## GILT2 GILT-like protein 2 in Drosophila melanogaster [Q9VCK1]

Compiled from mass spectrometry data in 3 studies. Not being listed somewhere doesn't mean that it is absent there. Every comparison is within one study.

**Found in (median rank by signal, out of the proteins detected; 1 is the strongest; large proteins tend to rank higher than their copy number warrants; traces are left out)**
testis: no. 3000 of 5700 (1 study)
prepupa: no. 4500 of 6900 (1 study)

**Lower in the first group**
P. entomophila infection (6 h) vs uninfected, in dissected guts of adult male Drosophila melanogaster: 2-fold (n=5)
P. entomophila infection (16 h) vs uninfected, in dissected guts of adult male Drosophila melanogaster: 1.8-fold (n=5)
P. entomophila infection (16 h) vs uninfected, in dissected guts of adult female Drosophila melanogaster: 3-fold (n=5)